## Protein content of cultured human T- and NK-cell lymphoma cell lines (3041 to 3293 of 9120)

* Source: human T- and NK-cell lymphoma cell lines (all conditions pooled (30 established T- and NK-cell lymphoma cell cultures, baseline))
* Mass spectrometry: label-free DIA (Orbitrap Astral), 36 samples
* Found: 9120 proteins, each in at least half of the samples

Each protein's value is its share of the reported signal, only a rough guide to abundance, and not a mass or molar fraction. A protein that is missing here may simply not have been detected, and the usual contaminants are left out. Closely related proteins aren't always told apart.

FRMD8 (FERM domain-containing protein 8) [Q9BZ67]: 40 ppm; POLR2C (DNA-directed RNA polymerase II subunit RPB3) [P19387]: 40 ppm; ALDH6A1 (Methylmalonate-semialdehyde/malonate-semialdehyde dehydrogenase [acylating], mitochondrial) [Q02252]: 40 ppm; TOLLIP (Toll-interacting protein) [Q9H0E2]: 40 ppm; TTC9C (Tetratricopeptide repeat protein 9C) [Q8N5M4]: 40 ppm; TFIP11 (Tuftelin-interacting protein 11) [Q9UBB9]: 40 ppm; TRIM33 (E3 ubiquitin-protein ligase TRIM33) [Q9UPN9]: 40 ppm; PCGF2 (Polycomb group RING finger protein 2) [P35227]: 40 ppm; GOLGA2 (Golgin subfamily A member 2) [Q08379]: 40 ppm; BRD2 (Bromodomain-containing protein 2) [P25440]: 40 ppm; ALDH4A1 (Delta-1-pyrroline-5-carboxylate dehydrogenase, mitochondrial) [P30038]: 40 ppm.
GMEB1 (Glucocorticoid modulatory element-binding protein 1) [Q9Y692]: 40 ppm; NGDN (Neuroguidin) [Q8NEJ9]: 40 ppm; TOX4 (TOX high mobility group box family member 4) [O94842]: 40 ppm; COPRS (Coordinator of PRMT5 and differentiation stimulator) [Q9NQ92]: 40 ppm; NACC1 (Nucleus accumbens-associated protein 1) [Q96RE7]: 40 ppm; SPN (Leukosialin) [P16150]: 40 ppm; SERF2 (Small EDRK-rich factor 2) [P84101]: 40 ppm; POLR3A (DNA-directed RNA polymerase III subunit RPC1) [O14802]: 40 ppm; CAMK2B (Calcium/calmodulin-dependent protein kinase type II subunit beta) [Q13554]: 40 ppm; DHX37 (Probable ATP-dependent RNA helicase DHX37) [Q8IY37]: 40 ppm; MRPL23 (Large ribosomal subunit protein uL23m) [Q16540]: 39 ppm.
FLOT2 (Flotillin-2) [Q14254]: 39 ppm; CHMP7 (Charged multivesicular body protein 7) [Q8WUX9]: 39 ppm; KNOP1 (Lysine-rich nucleolar protein 1) [Q1ED39]: 39 ppm; KTI12 (Protein KTI12 homolog) [Q96EK9]: 39 ppm; ESF1 (ESF1 homolog) [Q9H501]: 39 ppm; DCAF11 (DDB1- and CUL4-associated factor 11) [Q8TEB1]: 39 ppm; NFYC (Nuclear transcription factor Y subunit gamma) [Q13952]: 39 ppm; NGLY1 (Peptide-N(4)-(N-acetyl-beta-glucosaminyl)asparagine amidase) [Q96IV0]: 39 ppm; DHX38 (Pre-mRNA-splicing factor ATP-dependent RNA helicase PRP16) [Q92620]: 39 ppm; LRWD1 (Leucine-rich repeat and WD repeat-containing protein 1) [Q9UFC0]: 39 ppm; LSS (Lanosterol synthase) [P48449]: 39 ppm.
FGD3 (FYVE, RhoGEF and PH domain-containing protein 3) [Q5JSP0]: 39 ppm; PTPN23 (Tyrosine-protein phosphatase non-receptor type 23) [Q9H3S7]: 39 ppm; GFM2 (Ribosome-releasing factor 2, mitochondrial) [Q969S9]: 39 ppm; KIN (DNA/RNA-binding protein KIN17) [O60870]: 39 ppm; HMOX2 (Heme oxygenase 2) [P30519]: 39 ppm; NR2C2AP (Nuclear receptor 2C2-associated protein) [Q86WQ0]: 39 ppm; GATAD2A (Transcriptional repressor p66-alpha) [Q86YP4]: 39 ppm; URM1 (Ubiquitin-related modifier 1) [Q9BTM9]: 39 ppm; ARMC1 (Armadillo repeat-containing protein 1) [Q9NVT9]: 39 ppm; DDX19B (ATP-dependent RNA helicase DDX19B) [Q9UMR2]: 39 ppm; BUB1B (Mitotic checkpoint serine/threonine-protein kinase BUB1 beta) [O60566]: 39 ppm.
GPALPP1 (GPALPP motifs-containing protein 1) [Q8IXQ4]: 39 ppm; EXOC6 (Exocyst complex component 6) [Q8TAG9]: 39 ppm; SBNO2 (Protein strawberry notch homolog 2) [Q9Y2G9]: 39 ppm; AAR2 (Protein AAR2 homolog) [Q9Y312]: 39 ppm; VPS33B (Vacuolar protein sorting-associated protein 33B) [Q9H267]: 39 ppm; MAN2B1 (Lysosomal alpha-mannosidase) [O00754]: 39 ppm; IRAK4 (Interleukin-1 receptor-associated kinase 4) [Q9NWZ3]: 39 ppm; KIF21A (Kinesin-like protein KIF21A) [Q7Z4S6]: 39 ppm; ZMPSTE24 (CAAX prenyl protease 1 homolog) [O75844]: 39 ppm; CDC16 (Cell division cycle protein 16 homolog) [Q13042]: 39 ppm; PALM2AKAP2 (PALM2-AKAP2 fusion protein) [Q9Y2D5]: 39 ppm.
SBF1 (Myotubularin-related protein 5) [O95248]: 39 ppm; ITGA4 (Integrin alpha-4) [P13612]: 39 ppm; TMED4 (Transmembrane emp24 domain-containing protein 4) [Q7Z7H5]: 39 ppm; STAM2 (Signal transducing adapter molecule 2) [O75886]: 39 ppm; WDR75 (WD repeat-containing protein 75) [Q8IWA0]: 39 ppm; GABPB1 (GA-binding protein subunit beta-1) [Q06547]: 39 ppm; CHURC1 (Protein Churchill) [Q8WUH1]: 39 ppm; SIRT1 (NAD-dependent protein deacetylase sirtuin-1) [Q96EB6]: 39 ppm; SCAF1 (Splicing factor, arginine/serine-rich 19) [Q9H7N4]: 39 ppm; E2F4 (Transcription factor E2F4) [Q16254]: 39 ppm; DCP2 (m7GpppN-mRNA hydrolase) [Q8IU60]: 39 ppm.
H2AX (Histone H2AX) [P16104]: 39 ppm; ABCA13 (ATP-binding cassette sub-family A member 13) [Q86UQ4]: 39 ppm; FANCD2 (Fanconi anemia group D2 protein) [Q9BXW9]: 39 ppm; LIMD2 (LIM domain-containing protein 2) [Q9BT23]: 38 ppm; COMMD7 (COMM domain-containing protein 7) [Q86VX2]: 38 ppm; SKA3 (Spindle and kinetochore-associated protein 3) [Q8IX90]: 38 ppm; CLIP2 (CAP-Gly domain-containing linker protein 2) [Q9UDT6]: 38 ppm; ELP6 (Elongator complex protein 6) [Q0PNE2]: 38 ppm; TRAF3IP3 (TRAF3-interacting JNK-activating modulator) [Q9Y228]: 38 ppm; ISY1 (Pre-mRNA-splicing factor ISY1 homolog) [Q9ULR0]: 38 ppm; VDAC1 (Non-selective voltage-gated ion channel VDAC1) [P21796]: 38 ppm.
USP13 (Ubiquitin carboxyl-terminal hydrolase 13) [Q92995]: 38 ppm; COG2 (Conserved oligomeric Golgi complex subunit 2) [Q14746]: 38 ppm; ZNF140 (Zinc finger protein 140) [P52738]: 38 ppm; MRPS25 (Small ribosomal subunit protein mS25) [P82663]: 38 ppm; H6PD (GDH/6PGL endoplasmic bifunctional protein) [O95479]: 38 ppm; SCD (Stearoyl-CoA desaturase) [O00767]: 38 ppm; RAP2A (Ras-related protein Rap-2a) [P10114]: 38 ppm; VCPIP1 (Deubiquitinating protein VCPIP1) [Q96JH7]: 38 ppm; YIPF4 (Protein YIPF4) [Q9BSR8]: 38 ppm; WDR55 (WD repeat-containing protein 55) [Q9H6Y2]: 38 ppm; HSPB1 (Heat shock protein beta-1) [P04792]: 38 ppm.
MYO1G (Unconventional myosin-Ig) [B0I1T2]: 38 ppm; FAM9C (Protein FAM9C) [Q8IZT9]: 38 ppm; STEEP1 (STING ER exit protein) [Q9H5V9]: 38 ppm; CEP97 (Centrosomal protein of 97 kDa) [Q8IW35]: 38 ppm; CETN2 (Centrin-2) [P41208]: 38 ppm; JTB (Protein JTB) [O76095]: 38 ppm; COQ9 (Ubiquinone biosynthesis protein COQ9, mitochondrial) [O75208]: 38 ppm; TIMP1 (Metalloproteinase inhibitor 1) [P01033]: 38 ppm; LRRC57 (Leucine-rich repeat-containing protein 57) [Q8N9N7]: 38 ppm; RABGAP1 (Rab GTPase-activating protein 1) [Q9Y3P9]: 38 ppm; NT5DC2 (5'-nucleotidase domain-containing protein 2) [Q9H857]: 38 ppm.
ZC3H14 (Zinc finger CCCH domain-containing protein 14) [Q6PJT7]: 38 ppm; KIF22 (Kinesin-like protein KIF22) [Q14807]: 38 ppm; BIRC6 (Dual E2 ubiquitin-conjugating enzyme/E3 ubiquitin-protein ligase BIRC6) [Q9NR09]: 38 ppm; SUPV3L1 (ATP-dependent RNA helicase SUPV3L1, mitochondrial) [Q8IYB8]: 38 ppm; SNUPN (Snurportin-1) [O95149]: 38 ppm; CARNMT1 (Carnosine N-methyltransferase) [Q8N4J0]: 38 ppm; PRKAR1B (cAMP-dependent protein kinase type I-beta regulatory subunit) [P31321]: 38 ppm; ACSL1 (Long-chain-fatty-acid--CoA ligase 1) [P33121]: 38 ppm; CMC1 (COX assembly mitochondrial protein homolog) [Q7Z7K0]: 38 ppm; ANKZF1 (tRNA endonuclease ANKZF1) [Q9H8Y5]: 38 ppm; CREBBP (CREB-binding protein) [Q92793]: 38 ppm.
GTF3C2 (General transcription factor 3C polypeptide 2) [Q8WUA4]: 38 ppm; UPF3B (Regulator of nonsense transcripts 3B) [Q9BZI7]: 38 ppm; USP48 (Ubiquitin carboxyl-terminal hydrolase 48) [Q86UV5]: 38 ppm; SH3GL2 (Endophilin-A1) [Q99962]: 38 ppm; DPP7 (Dipeptidyl peptidase 2) [Q9UHL4]: 38 ppm; RIMOC1 (RAB7A-interacting MON1-CCZ1 complex subunit 1) [A6NDU8]: 38 ppm; SH2B2 (SH2B adapter protein 2) [O14492]: 38 ppm; IER3IP1 (Immediate early response 3-interacting protein 1) [Q9Y5U9]: 38 ppm; BID (BH3-interacting domain death agonist) [P55957]: 38 ppm; PCM1 (Pericentriolar material 1 protein) [Q15154]: 38 ppm; RSRC1 (Serine/Arginine-related protein 53) [Q96IZ7]: 38 ppm.
HTATIP2 (Protein HTATIP2) [Q9BUP3]: 38 ppm; INTS2 (Integrator complex subunit 2) [Q9H0H0]: 38 ppm; NAA30 (N-alpha-acetyltransferase 30) [Q147X3]: 38 ppm; TMX2 (Thioredoxin-related transmembrane protein 2) [Q9Y320]: 38 ppm; GATAD2B (Transcriptional repressor p66-beta) [Q8WXI9]: 38 ppm; MBD2 (Methyl-CpG-binding domain protein 2) [Q9UBB5]: 38 ppm; TRIM56 (E3 ubiquitin-protein ligase TRIM56) [Q9BRZ2]: 38 ppm; BMP2K (BMP-2-inducible protein kinase) [Q9NSY1]: 38 ppm; PNKP (Bifunctional polynucleotide phosphatase/kinase) [Q96T60]: 38 ppm; CDC27 (Cell division cycle protein 27 homolog) [P30260]: 38 ppm; NUB1 (NEDD8 ultimate buster 1) [Q9Y5A7]: 37 ppm.
MCRIP1 (Mapk-regulated corepressor-interacting protein 1) [C9JLW8]: 37 ppm; MZT2B (Mitotic-spindle organizing protein 2B) [Q6NZ67]: 37 ppm; NECAP1 (Adaptin ear-binding coat-associated protein 1) [Q8NC96]: 37 ppm; LIN7A (Protein lin-7 homolog A) [O14910]: 37 ppm; MTA1 (Metastasis-associated protein MTA1) [Q13330]: 37 ppm; LPCAT1 (Lysophosphatidylcholine acyltransferase 1) [Q8NF37]: 37 ppm; HTT (Huntingtin) [P42858]: 37 ppm; MCCC1 (Methylcrotonoyl-CoA carboxylase subunit alpha, mitochondrial) [Q96RQ3]: 37 ppm; CSTF2T (Cleavage stimulation factor subunit 2 tau variant) [Q9H0L4]: 37 ppm; POLE4 (DNA polymerase epsilon subunit 4) [Q9NR33]: 37 ppm; AURKB (Aurora kinase B) [Q96GD4]: 37 ppm.
EIF2AK2 (Interferon-induced, double-stranded RNA-activated protein kinase) [P19525]: 37 ppm; CTU2 (Cytoplasmic tRNA 2-thiolation protein 2) [Q2VPK5]: 37 ppm; MAP2K4 (Dual specificity mitogen-activated protein kinase kinase 4) [P45985]: 37 ppm; INTS7 (Integrator complex subunit 7) [Q9NVH2]: 37 ppm; VIPAS39 (Spermatogenesis-defective protein 39 homolog) [Q9H9C1]: 37 ppm; DCAKD (Dephospho-CoA kinase domain-containing protein) [Q8WVC6]: 37 ppm; EPN1 (Epsin-1) [Q9Y6I3]: 37 ppm; TRIP11 (Thyroid receptor-interacting protein 11) [Q15643]: 37 ppm; GAMT (Guanidinoacetate N-methyltransferase) [Q14353]: 37 ppm; PLCG2 (1-phosphatidylinositol 4,5-bisphosphate phosphodiesterase gamma-2) [P16885]: 37 ppm; DHX57 (Putative ATP-dependent RNA helicase DHX57) [Q6P158]: 37 ppm.
RNF40 (E3 ubiquitin-protein ligase BRE1B) [O75150]: 37 ppm; NEDD1 (Protein NEDD1) [Q8NHV4]: 37 ppm; SDE2 (Splicing regulator SDE2) [Q6IQ49]: 37 ppm; ATP5PD (ATP synthase peripheral stalk subunit d, mitochondrial) [O75947]: 37 ppm; GSKIP (GSK3B-interacting protein) [Q9P0R6]: 37 ppm; DPM3 (Dolichol-phosphate mannosyltransferase subunit 3) [Q9P2X0]: 37 ppm; SMARCE1 (SWI/SNF-related matrix-associated actin-dependent regulator of chromatin subfamily E member 1) [Q969G3]: 37 ppm; SMG8 (Nonsense-mediated mRNA decay factor SMG8) [Q8ND04]: 37 ppm; DHRS4 (Dehydrogenase/reductase SDR family member 4) [Q9BTZ2]: 37 ppm; TIMM50 (Mitochondrial import inner membrane translocase subunit TIM50) [Q3ZCQ8]: 37 ppm; EME1 (Structure-specific endonuclease subunit EME1) [Q96AY2]: 37 ppm.
EXOC5 (Exocyst complex component 5) [O00471]: 37 ppm; ANKHD1 (Ankyrin repeat and KH domain-containing protein 1) [Q8IWZ3]: 37 ppm; SH3GL1 (Endophilin-A2) [Q99961]: 37 ppm; BABAM2 (BRISC and BRCA1-A complex member 2) [Q9NXR7]: 37 ppm; MRPL55 (Large ribosomal subunit protein mL55) [Q7Z7F7]: 37 ppm; C3orf38 (Uncharacterized protein C3orf38) [Q5JPI3]: 37 ppm; MRPS30 (Large ribosomal subunit protein mL65) [Q9NP92]: 37 ppm; DNAH3 (Dynein axonemal heavy chain 3) [Q8TD57]: 36 ppm; GMNN (Geminin) [O75496]: 36 ppm; GGPS1 (Geranylgeranyl pyrophosphate synthase) [O95749]: 36 ppm; BECN1 (Beclin-1) [Q14457]: 36 ppm.
CEP43 (Centrosomal protein 43) [O95684]: 36 ppm; PCCB (Propionyl-CoA carboxylase beta chain, mitochondrial) [P05166]: 36 ppm; NOL9 (Polynucleotide 5'-hydroxyl-kinase NOL9) [Q5SY16]: 36 ppm; GID8 (Glucose-induced degradation protein 8 homolog) [Q9NWU2]: 36 ppm; MED6 (Mediator of RNA polymerase II transcription subunit 6) [O75586]: 36 ppm; INPP1 (Inositol polyphosphate 1-phosphatase) [P49441]: 36 ppm; GET4 (Golgi to ER traffic protein 4 homolog) [Q7L5D6]: 36 ppm; GLUL (Glutamine synthetase) [P15104]: 36 ppm; ABR (Active breakpoint cluster region-related protein) [Q12979]: 36 ppm; TAP2 (Antigen peptide transporter 2) [Q03519]: 36 ppm; NSUN4 (5-cytosine rRNA methyltransferase NSUN4) [Q96CB9]: 36 ppm.
EHMT1 (Histone-lysine N-methyltransferase EHMT1) [Q9H9B1]: 36 ppm; PRKACA (cAMP-dependent protein kinase catalytic subunit alpha) [P17612]: 36 ppm; STX5 (Syntaxin-5) [Q13190]: 36 ppm; NUDT10 (Diphosphoinositol polyphosphate phosphohydrolase 3-alpha) [Q8NFP7]: 36 ppm; MRPS33 (Small ribosomal subunit protein mS33) [Q9Y291]: 36 ppm; AGO1 (Protein argonaute-1) [Q9UL18]: 36 ppm; TOR1AIP1 (Torsin-1A-interacting protein 1) [Q5JTV8]: 36 ppm; SMARCB1 (SWI/SNF-related matrix-associated actin-dependent regulator of chromatin subfamily B member 1) [Q12824]: 36 ppm; DUS2 (tRNA-dihydrouridine(20) synthase [NAD(P)+]-like) [Q9NX74]: 36 ppm; BTAF1 (TATA-binding protein-associated factor 172) [O14981]: 36 ppm; AP1S2 (AP-1 complex subunit sigma-2) [P56377]: 36 ppm.
BLOC1S1 (Biogenesis of lysosome-related organelles complex 1 subunit 1) [P78537]: 36 ppm; DDX54 (ATP-dependent RNA helicase DDX54) [Q8TDD1]: 36 ppm; KLHDC4 (Kelch domain-containing protein 4) [Q8TBB5]: 36 ppm; OTULIN (Ubiquitin thioesterase otulin) [Q96BN8]: 36 ppm; OSBPL10 (Oxysterol-binding protein-related protein 10) [Q9BXB5]: 36 ppm; TTK (Dual specificity protein kinase TTK) [P33981]: 36 ppm; GPD1L (Glycerol-3-phosphate dehydrogenase 1-like protein) [Q8N335]: 36 ppm; ATP5F1C (ATP synthase F(1) complex subunit gamma, mitochondrial) [P36542]: 36 ppm; UBE2G2 (Ubiquitin-conjugating enzyme E2 G2) [P60604]: 36 ppm; HSF1 (Heat shock factor protein 1) [Q00613]: 36 ppm; NDUFA10 (NADH dehydrogenase [ubiquinone] 1 alpha subcomplex subunit 10, mitochondrial) [O95299]: 36 ppm.
GIPC1 (PDZ domain-containing protein GIPC1) [O14908]: 36 ppm; PCF11 (Pre-mRNA cleavage complex 2 protein Pcf11) [O94913]: 36 ppm; STAM (Signal transducing adapter molecule 1) [Q92783]: 36 ppm; MGAT4B (Alpha-1,3-mannosyl-glycoprotein 4-beta-N-acetylglucosaminyltransferase B) [Q9UQ53]: 36 ppm; MAP3K20 (Mitogen-activated protein kinase kinase kinase 20) [Q9NYL2]: 36 ppm; C2CD5 (C2 domain-containing protein 5) [Q86YS7]: 35 ppm; COQ8B (Atypical kinase COQ8B, mitochondrial) [Q96D53]: 35 ppm; MRPL30 (Large ribosomal subunit protein uL30m) [Q8TCC3]: 35 ppm; LAMP2 (Lysosome-associated membrane glycoprotein 2) [P13473]: 35 ppm; ADNP (Activity-dependent neuroprotector homeobox protein) [Q9H2P0]: 35 ppm; MRPL57 (Large ribosomal subunit protein mL63) [Q9BQC6]: 35 ppm.
SMYD3 (Histone-lysine N-methyltransferase SMYD3) [Q9H7B4]: 35 ppm; ORC6 (Origin recognition complex subunit 6) [Q9Y5N6]: 35 ppm; CD70 (CD70 antigen) [P32970]: 35 ppm; SDF4 (45 kDa calcium-binding protein) [Q9BRK5]: 35 ppm; CDC23 (Cell division cycle protein 23 homolog) [Q9UJX2]: 35 ppm; PLOD1 (Procollagen-lysine,2-oxoglutarate 5-dioxygenase 1) [Q02809]: 35 ppm; DCTN4 (Dynactin subunit 4) [Q9UJW0]: 35 ppm; DNM3 (Dynamin-3) [Q9UQ16]: 35 ppm; OSBPL8 (Oxysterol-binding protein-related protein 8) [Q9BZF1]: 35 ppm; SEL1L (Protein sel-1 homolog 1) [Q9UBV2]: 35 ppm; UNG (Uracil-DNA glycosylase) [P13051]: 35 ppm.
ARSB (Arylsulfatase B) [P15848]: 35 ppm; ATP6V1F (V-type proton ATPase subunit F) [Q16864]: 35 ppm; EHMT2 (Histone-lysine N-methyltransferase EHMT2) [Q96KQ7]: 35 ppm; BMS1 (Ribosome biogenesis protein BMS1 homolog) [Q14692]: 35 ppm; MARCKSL1 (MARCKS-related protein) [P49006]: 35 ppm; STRN4 (Striatin-4) [Q9NRL3]: 35 ppm; CCDC91 (Coiled-coil domain-containing protein 91) [Q7Z6B0]: 35 ppm; PCYOX1 (Prenylcysteine oxidase 1) [Q9UHG3]: 35 ppm; TSEN15 (tRNA-splicing endonuclease subunit Sen15) [Q8WW01]: 35 ppm; LNPEP (Leucyl-cystinyl aminopeptidase) [Q9UIQ6]: 35 ppm; TRAFD1 (TRAF-type zinc finger domain-containing protein 1) [O14545]: 35 ppm.
MED8 (Mediator of RNA polymerase II transcription subunit 8) [Q96G25]: 35 ppm; TIMELESS (Protein timeless homolog) [Q9UNS1]: 35 ppm; TMUB1 (Transmembrane and ubiquitin-like domain-containing protein 1) [Q9BVT8]: 35 ppm; C19orf25 (UPF0449 protein C19orf25) [Q9UFG5]: 35 ppm; CDCA8 (Borealin) [Q53HL2]: 35 ppm; MRM3 (rRNA methyltransferase 3, mitochondrial) [Q9HC36]: 35 ppm; NDUFAF5 (Arginine-hydroxylase NDUFAF5, mitochondrial) [Q5TEU4]: 35 ppm; MEF2D (Myocyte-specific enhancer factor 2D) [Q14814]: 35 ppm; ASCC2 (Activating signal cointegrator 1 complex subunit 2) [Q9H1I8]: 35 ppm; RBM7 (RNA-binding protein 7) [Q9Y580]: 35 ppm; PDPR (Pyruvate dehydrogenase phosphatase regulatory subunit, mitochondrial) [Q8NCN5]: 35 ppm.